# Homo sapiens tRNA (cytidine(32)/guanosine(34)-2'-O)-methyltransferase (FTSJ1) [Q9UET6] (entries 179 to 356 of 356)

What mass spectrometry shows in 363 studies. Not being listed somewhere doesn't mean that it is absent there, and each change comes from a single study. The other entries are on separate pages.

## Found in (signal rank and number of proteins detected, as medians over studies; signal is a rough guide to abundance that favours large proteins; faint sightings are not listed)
• colorectal cancer organoids | #4100 of 6200 (1 study)
• A549-ACE2 cells | #4000 of 6000 (2 studies, 3800 to 4200)
• A673 cells | #4000 of 5900 (2 studies, 3800 to 4200)
• SK-N-BE(2) cells | #4000 of 6000 (1 study)
• germinal vesicle oocytes | #4100 of 6000 (1 study)
• NB4 cells | #4000 of 6000 (1 study)
• osteoblasts | #4400 of 7100 (1 study)
• prostate cancer cells | #5100 of 9600 (1 study)
• 1321N1 cells | #5500 of 11000 (1 study)
• blood outgrowth endothelial cells | #4800 of 8300 (1 study)
• A549-ACE2 cells (Homo sapiens with Severe acute respiratory syndrome coronavirus 2) | #4100 of 6000 (2 studies, 3900 to 4300)
• brain endothelial cells | #4900 of 8500 (1 study)
• lung endothelial cells | #4900 of 8500 (1 study)
• aortic endothelial cells | #5000 of 8600 (1 study)
• Mono-Mac-6 cells | #4200 of 6000 (1 study)
• MCF7 and T47D cells | #4600 of 7400 (1 study)
• GAMG cells | #4600 of 7400 (1 study)
• HMy2.C1R cells | #4800 of 7700 (1 study)
• pancreatic cancer cells | #4600 of 7000 (2 studies, 4100 to 5000)
• RCC4 cells | #4300 of 6300 (1 study)
• CD8+ CAR-T cells | #4300 of 6400 (1 study)
• kidney endothelial cells | #5000 of 8500 (1 study)
• Huh7 cells | #4700 of 7600 (7 studies, 3400 to 5100)
• OV231 cells | #4600 of 7200 (1 study)
• Jurkat cells | #4900 of 8100 (4 studies, 3100 to 5300)
• leukemic stem/progenitor cells | #4800 of 7800 (1 study)
• LS180 cells | #5700 of 11000 (1 study)
• THP-1 macrophages | #4400 of 6300 (2 studies, 3800 to 5000)
• NCI-H2030 cells | #4400 of 6200 (1 study)
• A-498 cells | #4700 of 7400 (1 study)
• mobilized peripheral blood CD34+ cells | #5000 of 8300 (1 study)
• MEL202 R625G-DEG cells | #4900 of 7900 (1 study)
• DAOY cells | #4600 of 7000 (1 study)
• Huh7 cells (Homo sapiens with SARS coronavirus) | #4500 of 6500 (1 study)
• embryonic stem cells | #5300 of 9000 (3 studies, 3300 to 5400)
• U-87 MG cells | #5000 of 7900 (2 studies, 4200 to 5800)
• N/TERT-1 keratinocytes | #4700 of 6900 (1 study)
• K029A cells | #4600 of 6600 (1 study)
• liver endothelial cells | #5300 of 8400 (1 study)
• ovarian tumor | #5400 of 8900 (1 study)
• JJN-3 cells | #5300 of 8400 (1 study)
• Huh7 cells (Homo sapiens with Severe acute respiratory syndrome coronavirus 2) | #5100 of 7600 (1 study)
• colon organoids | #5000 of 7500 (1 study)
• COR-L24 cells | #5400 of 8500 (1 study)
• cardiac endothelial cells | #5400 of 8400 (1 study)
• THP-1 macrophages (Homo sapiens with Vaccinia virus) | #5000 of 7200 (1 study)
• head and neck squamous cell carcinoma tumor | #5700 of 9200 (1 study)
• gastric cancer cell lines | #5200 of 7500 (1 study)
• ARPE-19 cells | #5400 of 8300 (1 study)
• SW1463 cells | #5700 of 8600 (1 study)
• kidney tubular epithelial cells | #5900 of 9200 (1 study)
• NCI-H929 cells | #5800 of 8500 (1 study)
• BT-20 cells | #5600 of 8100 (1 study)
• KYSE-270 cells | #5700 of 8300 (1 study)
• D283 Med cells | #6400 of 9600 (1 study)
• SK-MEL-28 cells | #7300 of 11000 (1 study)

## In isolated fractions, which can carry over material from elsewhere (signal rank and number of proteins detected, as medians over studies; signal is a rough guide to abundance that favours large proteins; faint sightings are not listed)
• HEK293T cells, lysosomes | #460 of 2600 (1 study)
• IMR-90 cells, insoluble fraction | #1500 of 7300 (1 study)
• fibroblasts, cytosol (Homo sapiens with Murine respirovirus) | #1700 of 5900 (1 study)
• fibroblasts, cytosol | #1800 of 6100 (1 study)

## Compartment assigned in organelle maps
• cytosol, including cytoskeleton | HCC827 cells, MCF7 cells, NCI-H322 cells
• cytosol | U2OS cells, NCI-H1975 cells

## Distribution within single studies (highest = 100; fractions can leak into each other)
• BT-549 cells 100, HCC1954 cells 83, LCC2 cells 74, HCC1937 cells 67, down to HCC1569 cells 52
• MDA-MB-157 cells 100, SUM149PT cells 77, CAL-51 cells 75, BT-20 cells 70, down to HCC1419 cells 49
• MDA-MB-468 cells 100, BT-549 cells 84, MDA-MB-231 cells 78, HCC2157 cells 77, down to SUM185PE cells 47
• foreskin fibroblasts 100, embryoid bodies 52, embryonic stem cells 51
• HEK293T cells 100, SK-N-AS cells 94, CAL-33 cells 50, Jurkat cells 40
• skull 100, vertebra 65, pelvis 44
• K562 cells 100, NCI-H1975 cells 91, SK-MEL-2 cells 90, SK-MEL-147 cells 88, down to Jurkat cells 36
• SW1990 cells 100, MIA PaCa-2 cells 52, Panc 10.05 cells 47, PANC-1 cells 41, down to AsPC-1 cells 17
• fractions of MDA-MB-231 cells: small extracellular vesicles 100, blebbisomes 54, motile vesicles 35, large extracellular vesicles 27

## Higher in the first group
• EBV infection (2 days) vs uninfected [primary B cells isolated from human peripheral blood and cultured]: 2.3x (n=3)
• EBV infection (4 days) vs uninfected [primary B cells isolated from human peripheral blood and cultured]: 2.6x (n=3)
• EBV infection (7 days) vs uninfected [primary B cells isolated from human peripheral blood and cultured]: 2.4x (n=3)
• EBV infection (14 days) vs uninfected [primary B cells isolated from human peripheral blood and cultured]: 2.2x (n=3)
• EBV infection (28 days) vs uninfected [primary B cells isolated from human peripheral blood and cultured]: 2.1x (n=3)
• SARS-CoV-2 infection (24 h) vs mock [human Calu-3 cells]: 1.6x (n=3)
• TSPAN3 overexpression vs CD63 overexpression [extracellular vesicles from human HEK-293T cells]: 1.5x (n=3)
• LYSET knockout vs wild type [lysosomes purified from human HEK293T cells]: 8.4x (n=3)
• passage 0 vs day 17 of differentiation [human induced pluripotent stem cells differentiated into keratinocytes in culture]: 1.6x (n=5)
• chronic BRAF-inhibitor resistant vs parental, both DMSO-treated [human K029A melanoma cells]: 2.5x (n=3)
• ATP6V1E1 knockdown vs non-targeting control [lysosomes isolated by Lyso-IP from human K562 CRISPRi cells (total lysosomal extract)]: 1.3x (n=3)
• 12 h after enzymatic dissociation vs undissociated monolayer [human induced pluripotent stem cell-derived retinal pigment epithelium monolayers]: 1.4x (n=3)
• 48 h after enzymatic dissociation vs undissociated monolayer [human induced pluripotent stem cell-derived retinal pigment epithelium monolayers]: 1.9x (n=3)
• 10 µM TBBPA vs DMSO (8 days) [in vitro differentiated human SGBS adipocytes]: 1.5x (n=4)
• H2O2 (60 min) vs untreated [chromatin fraction of human U2OS cells]: 2.2x (n=4)

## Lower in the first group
• vemurafenib (24 h) vs untreated [human A375 melanoma cells]: 1.6x (n=3)
• 100 µM paraquat (24 h) vs untreated [primary human brain microvascular endothelial cells expanded in culture]: 14x (n=3)
• covalent PIN1 inhibitor CL41 vs DMSO [cultured human cells]: 1.3x (n=2)
• NUP58 hypomorphic mutant clones vs empty vector control, both early passage [human HAP1 cells]: 1.4x (n=3)
• gefitinib-resistant HCC827/GR vs parental HCC827 [human HCC827 lung adenocarcinoma cells]: 1.7x (n=3)
• hypoxia (1% O2, 1 week) vs normoxia (21% O2) [human HEK293 wild-type cells]: 2.1x (n=3)
• chronic heat stress 39 °C for 1 day vs 37 °C, Hsp90α knockout [human HEK293T cells]: 1.5x (n=3)
• chronic heat stress 39 °C for 4 days vs 37 °C, Hsp90α knockout [human HEK293T cells]: 1.8x (n=3)
• chronic heat stress 39 °C for 1 day vs 37 °C, Hsp90β knockout [human HEK293T cells]: 1.7x (n=3)
• chronic heat stress 39 °C for 4 days vs 37 °C, Hsp90β knockout [human HEK293T cells]: 2x (n=3)
• DMAG-17 (3 days) vs untreated [proliferative early-passage human IMR90 lung fibroblasts]: 2.1x (n=3)
• Ngn2-induced neurons (18 days) vs hiPSCs [human hiPSC-derived Ngn2-induced neurons vs human hiPSCs]: 3.8x (n=2)
• day 4 vs day 0 of neuronal differentiation [H9 human embryonic stem cells differentiating into induced neurons by NGN2 induction]: 1.8x (n=2)
• day 6 vs day 0 of neuronal differentiation [H9 human embryonic stem cells differentiating into induced neurons by NGN2 induction]: 2.1x (n=2)
• day 8 vs day 0 of neuronal differentiation [H9 human embryonic stem cells differentiating into induced neurons by NGN2 induction]: 1.7x (n=2)
• day 10 vs day 0 of neuronal differentiation [H9 human embryonic stem cells differentiating into induced neurons by NGN2 induction]: 1.9x (n=2)
• day 12 vs day 0 of neuronal differentiation [H9 human embryonic stem cells differentiating into induced neurons by NGN2 induction]: 1.9x (n=2)
• day 14 of neuronal induction vs undifferentiated iPSCs [human iPSC-derived cells carrying doxycycline-inducible NGN2, cultured feeder-free]: quantified only in iPSC (n=3)
• day 3 of neuronal differentiation vs undifferentiated iPSCs [human KOLF2.1J iPSCs differentiated into neurons in culture]: 2x (n=5)
• day 7 of neuronal differentiation vs undifferentiated iPSCs [human KOLF2.1J iPSCs differentiated into neurons in culture]: 1.9x (n=5)
• day 10 of neuronal differentiation vs undifferentiated iPSCs [human KOLF2.1J iPSCs differentiated into neurons in culture]: 2.8x (n=5)
• day 14 of neuronal differentiation vs undifferentiated iPSCs [human KOLF2.1J iPSCs differentiated into neurons in culture]: 2.1x (n=5)
• day 21 of neuronal differentiation vs undifferentiated iPSCs [human KOLF2.1J iPSCs differentiated into neurons in culture]: 2.2x (n=5)
• day 7 of differentiation vs day 0 iPSCs [human Ff-I01 iPSCs differentiated into hepatocyte-like cells in 2D culture]: 1.5x (n=3)
• day 9 of differentiation vs day 0 iPSCs [human Ff-I01 iPSCs differentiated into hepatocyte-like cells in 2D culture]: 1.9x (n=3)
• day 11 of differentiation vs day 0 iPSCs [human Ff-I01 iPSCs differentiated into hepatocyte-like cells in 2D culture]: 2.2x (n=3)
• day 13 of differentiation vs day 0 iPSCs [human Ff-I01 iPSCs differentiated into hepatocyte-like cells in 2D culture]: 2.4x (n=3); this study has 2 more such comparisons
• differentiation day 1 (24 h) vs proliferating myoblasts (day -1) [immortalized human KM155C25 skeletal muscle satellite cells]: 1.4x (n=3)
• differentiation day 2 (48 h) vs proliferating myoblasts (day -1) [immortalized human KM155C25 skeletal muscle satellite cells]: 1.4x (n=3)
• differentiation day 3 (72 h) vs proliferating myoblasts (day -1) [immortalized human KM155C25 skeletal muscle satellite cells]: 1.3x (n=3)
• differentiation day 4 (96 h) vs proliferating myoblasts (day -1) [immortalized human KM155C25 skeletal muscle satellite cells]: 1.3x (n=3)
• compound T (48 h) vs DMSO [human LNCaP cells]: 1.5x (n=3)
• tamoxifen-resistant (TAMR) vs parental, both serum-starved and unstimulated [human MCF7 breast cancer cells]: 2.4x (n=3)
• 100 nM crenolanib vs DMSO control [human MOLM-14 acute myeloid leukemia cells]: 2.1x (n=3)
• RMC-7977 (168 h) vs DMSO [human PANC-1 pancreatic cancer cells]: 1.6x (n=3)
• 5 uM brequinar (24 h) vs DMSO [human PaTu-8902 pancreatic cancer cells]: 1.5x (n=3)
• 5 uM brequinar (24 h) vs DMSO [human PaTu-8988T pancreatic cancer cells]: 1.4x (n=3)
• day 3 vs day 0 of neuronal induction, 2D culture [human ReNcell neural stem cells differentiated into neurons]: 1.4x (n=2)
• day 8 vs day 0 of neuronal induction, 2D culture [human ReNcell neural stem cells differentiated into neurons]: 1.7x (n=2)
• day 18 vs day 0 of neuronal induction, 2D culture [human ReNcell neural stem cells differentiated into neurons]: 1.5x (n=2)
• day 3 vs day 0 of neuronal induction, 3D culture [human ReNcell neural stem cells differentiated into neurons]: 1.3x (n=2)
• palbociclib 6 days vs 2 days [human RPE1 cells arrested in G1 with palbociclib]: 1.4x (n=3)
• differentiation for 10 days vs undifferentiated, wild type [human SH-SY5Y neuroblastoma cells]: 1.5x (n=3)
• doxycycline-induced EWSR1-FLI1 knockdown vs untreated [human SK-ES-1 Ewing sarcoma cells with doxycycline-inducible EWSR1-FLI1 shRNA]: 1.7x (n=3)
• Semliki Forest virus infection vs mock [human THP-1 cells]: 2x (n=4)
• DON plus prostratin vs untreated [human U1 promonocytic cells latently infected with HIV-1]: 1.4x (n=3)
• temozolomide for 6 days vs untreated [human U251 glioblastoma cells under continuous temozolomide treatment]: 3.3x (n=5)
• temozolomide for 10 days vs untreated [human U251 glioblastoma cells under continuous temozolomide treatment]: 1.8x (n=5)
• DON vs untreated [human U937 promonocytic cells]: 1.4x (n=3)
• DON plus prostratin vs untreated [human U937 promonocytic cells]: 1.3x (n=3)

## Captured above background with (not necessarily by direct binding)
• RAF1-TurboID vs GFP-TurboID, both in full medium [streptavidin pull-downs of biotinylated proteins from human cells with doxycycline-inducible TurboID fusions]: 2.1x (n=3)
• RAF1-TurboID vs GFP-TurboID, both amino acid starved for 30 min [streptavidin pull-downs of biotinylated proteins from human cells with doxycycline-inducible TurboID fusions]: 2.1x (n=3)
• RAF1 K375M-TurboID vs GFP-TurboID, both in full medium [streptavidin pull-downs of biotinylated proteins from human cells with doxycycline-inducible TurboID fusions]: 3.5x (n=3)
• RAF1 K375M-TurboID vs GFP-TurboID, both serum starved for 20 h [streptavidin pull-downs of biotinylated proteins from human cells with doxycycline-inducible TurboID fusions]: 3.3x (n=3); this study has 4 more such comparisons
• Kir2.1 wild-type BioID vs transmembrane control BioID [BirA*-FLAG bait BioID streptavidin pull-downs from human Flp-In T-REx 293 cells]: quantified only in Kir2.1 WT (n=3)
• Kir2.1 Δ314-315 mutant BioID vs transmembrane control BioID [BirA*-FLAG bait BioID streptavidin pull-downs from human Flp-In T-REx 293 cells]: quantified only in Kir2.1 mutant (n=3)
• EPHB6-BirA*-FLAG pull-down vs YFP-BirA*-FLAG control [streptavidin pull-downs from human Flp-In T-REx HEK293 cells expressing BirA* fusion proteins, treated with tetracycline and biotin]: quantified only in EPHB6 bait (n=3)
• TurboID-CFTR WT pull-down vs non-transfected cells [streptavidin pull-downs of biotinylated proteins from human HEK293 cells]: quantified only in TurboID-CFTR WT (n=4)
• SLC4A4 pull-down vs GFP alone [StrepTactin pull-downs from doxycycline-induced human HEK 293 cells overexpressing a Strep-HA-tagged bait]: quantified only in SLC4A4 (n=2)
• LYN-miniTurbo pull-down vs GFP-miniTurbo, both DMSO [streptavidin pull-downs of miniTurbo proximity labelling in human Flp-In T-REx 293 cells]: 7.6x (n=3)
• TurboID-TMEM192 vs cytosolic TurboID-NES, both after starvation and replenishment [streptavidin pull-downs of biotinylated proteins from human Flp-In T-REx 293 cells expressing TurboID fusions]: 6.4x (n=3)
• PSMA4-BirA* pull-down vs BirA* alone [streptavidin pull-downs from human HEK293T (Flp-In T-REx 293) cells with tetracycline-induced expression of the biotin ligase BirA*, grown with biotin]: 3.1x (n=4)
• BBS6-GFP pull-down vs GFP alone [anti-GFP pull-downs from human HEK293T cells transfected with GFP constructs]: quantified only in BBS6 bait (n=4)
• EPHA2-BirA*-FLAG BioID vs YFP-BirA*-FLAG control [streptavidin pull-downs from human HEK293 T-REx cells expressing BirA*-FLAG fusions, induced with tetracycline and treated with biotin]: quantified only in EPHA2 BioID (n=3)
• StcE E447D pull-down vs unenriched lysate [StcE E447D mucin pull-downs from human K562 leukemia cell lysate vs human K562 leukemia cell lysate]: 9.1x (n=3)

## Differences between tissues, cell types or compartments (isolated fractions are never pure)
• membrane/organelle fraction vs cytosol, resting cells [Homo sapiens CD4+ T cells]: 2.4x lower (n=3)
• foreskin fibroblasts vs H9 embryonic stem cells [Homo sapiens]: 1.9x higher (n=3)
• microsomes vs cell lysate [human HEK293T cells expressing cleavable epitope-tagged SEC61b]: 1.4x higher (n=3)
• HUVECs vs iPSCs [Homo sapiens]: 2x higher (n=3)
• KURAMOCHI vs OVSAHO cells [Homo sapiens]: 1.9x lower (n=6)
• MoVes vs small EVs [extracellular vesicles from human MDA-MB-231 breast cancer cells]: 2.8x lower (n=3)
• skull vs pelvis [Homo sapiens]: 2.2x higher (n=15)

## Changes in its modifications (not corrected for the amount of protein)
• S271 phosphorylation (Q9UET6): hypoxia and glucose deprivation vs normoxia and glucose-replete [human 5637 bladder cancer cells]: 3.2x lower (n=3)
• S271 phosphorylation (Q9UET6): 30 min anti-IgM stimulation vs unstimulated, both with DMSO solvent [human BL-2 Burkitt lymphoma cells]: 1.8x higher (n=2)
• S271 phosphorylation (Q9UET6): 10% serum (10 min) vs untreated [human BT-474 cells]: 1.9x higher (n=4)
• S271 phosphorylation (Q9UET6): 10% serum (10 min) vs untreated [human cardiac myocytes (HCM) in culture]: 2.3x higher (n=4)
• S271 phosphorylation (Q9UET6): 10% serum (10 min) vs untreated [human DLD-1 cells]: 2.6x higher (n=4)
• S271 phosphorylation (Q9UET6): MRTX1257 (72 h) vs DMSO [human NCI-H358 lung cancer cells]: 1.6x lower (n=4)
• S271 phosphorylation (Q9UET6): MRTX1257 (24 h) vs DMSO [human MIA PaCa-2 pancreatic cancer cells]: 2.2x lower (n=4)
• S271 phosphorylation (Q9UET6): cisplatin for 24 h vs untreated, V5 control cells [human OVCAR5 ovarian cancer cells]: 2.7x lower (n=4)
• S271 phosphorylation (Q9UET6): cisplatin for 24 h vs untreated, V5-CT45 cells [human OVCAR5 ovarian cancer cells]: 2.6x lower (n=4)
• S271 phosphorylation (Q9UET6): USP7 inhibitor (4 h) vs untreated [human retinal pigment epithelial cells]: 1.3x lower (n=2)
• S271 phosphorylation (Q9UET6): kinase-dead DYRK1A(K188R)-SFB vs wild-type DYRK1A-SFB overexpression [human RPE-1 retinal pigment epithelial cells]: 1.4x higher (n=4)
• S271 phosphorylation (Q9UET6): SCF (30 min) vs untreated [human skin-derived mast cells cultured from skin]: quantified only in SCF 30 min (n=3)
• S271 phosphorylation (Q9UET6): SCF (30 min) vs untreated [human skin-derived mast cells cultured from foreskin tissue]: quantified only in SCF 30 min (n=3)
• S271 phosphorylation (Q9UET6): MRTX1257 (24 h) vs DMSO [human SW837 colorectal cancer cells]: 1.6x lower (n=4)
• S271 phosphorylation (Q9UET6): hypoxia and glucose deprivation vs normoxia and glucose-replete [human T24 bladder cancer cells]: 3.4x lower (n=3)
• S271 phosphorylation (Q9UET6): trametinib (1 µM, 2 h) vs DMSO [human WM239a melanoma cells stably expressing BRAF V600E]: 2.4x lower (n=4)
• S328 phosphorylation (Q9UET6): cisplatin for 24 h vs untreated, V5 control cells [human OVCAR5 ovarian cancer cells]: 2.1x lower (n=4)
• S328 phosphorylation (Q9UET6): cisplatin for 24 h vs untreated, V5-CT45 cells [human OVCAR5 ovarian cancer cells]: 2.8x lower (n=4)
• Y260 phosphotyrosine (Q9UET6): BTK L528W vs wild-type BTK, both DMSO-treated [human TMD8 lymphoma cells expressing BTK]: 1.6x higher (n=2)
• Y274 phosphorylation (Q9UET6): 10% serum (10 min) vs untreated [human cardiac myocytes (HCM) in culture]: 3.2x lower (n=4)